# Zea mays Enoyl-[acyl-carrier-protein] reductase (LOC100192829) [A0A804UDC9]

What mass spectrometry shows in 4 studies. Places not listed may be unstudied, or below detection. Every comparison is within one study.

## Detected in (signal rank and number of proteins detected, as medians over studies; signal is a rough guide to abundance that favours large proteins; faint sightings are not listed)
* leaf; #310 of 1400 (2 studies, 160 to 470)
* root; #370 of 1000 (3 studies, 330 to 500)
* embryo; #510 of 1700 (1 study)

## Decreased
* callus induced in culture from immature zygotic embryos of maize Tuxpeño VS-535 vs immature zygotic embryos of maize Tuxpeño VS-535 | callus induced from immature embryo (one month) vs immature embryo | 5.3× (n=3)
* leaves of popcorn maize seedlings of the osmotic-sensitive inbred line 1877-3 | PEG osmotic stress vs control in sensitive line | 2.3× (n=3)